# Chlorocebus sabaeus Schlafen family member 13 (SLFN13)

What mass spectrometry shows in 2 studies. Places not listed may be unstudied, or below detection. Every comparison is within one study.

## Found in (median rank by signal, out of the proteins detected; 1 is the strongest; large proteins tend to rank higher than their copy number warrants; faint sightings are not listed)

- Vero E6 cells: no. 3700 of 6100 (1 study)
- Vero E6 cells (Chlorocebus sabaeus with Severe acute respiratory syndrome coronavirus 2): no. 3800 of 6100 (1 study)
- COS-7 cells: no. 4600 of 7900 (1 study)